## Muc17 (Mucin 17, cell surface associated) in Mus musculus

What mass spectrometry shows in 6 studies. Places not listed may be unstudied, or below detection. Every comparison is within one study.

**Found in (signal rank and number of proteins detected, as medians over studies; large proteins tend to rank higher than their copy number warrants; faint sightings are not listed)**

* feces (Mus musculus with microbial community)	rank 31 of 170 (1 study)
* feces	rank 75 of 140 (1 study)
* feces (microbial community with Mus musculus)	rank 180 of 530 (2 studies, 140 to 220)
* intestinal epithelial cells	rank 1000 of 7300 (1 study)
* colonic mucus	rank 650 of 1500 (1 study)
* distal colon	rank 2400 of 6000 (1 study)
* proximal colon	rank 3100 of 5900 (1 study)
* ileum	rank 3500 of 6100 (1 study)